Phthiocerol/phthiodiolone dimycocerosyl transferase (papA5) in Mycobacterium tuberculosis

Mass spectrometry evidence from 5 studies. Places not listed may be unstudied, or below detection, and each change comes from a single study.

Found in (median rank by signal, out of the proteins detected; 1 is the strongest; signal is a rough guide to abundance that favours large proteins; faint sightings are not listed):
  cultured cells	#1400 of 2000 (3 studies, 1000 to 1500)

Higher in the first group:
  corramycin (0.125x MIC, 5 d) vs DMSO, in Mycobacterium tuberculosis H37Ra cells grown in 7H9 medium with OADC: 1.8-fold (n=4)

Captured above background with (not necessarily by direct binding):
  TB15.3 pull-down vs FLAG control, in anti-FLAG pull-downs from Mycobacterium tuberculosis H37Rv: 3.1-fold (n=3)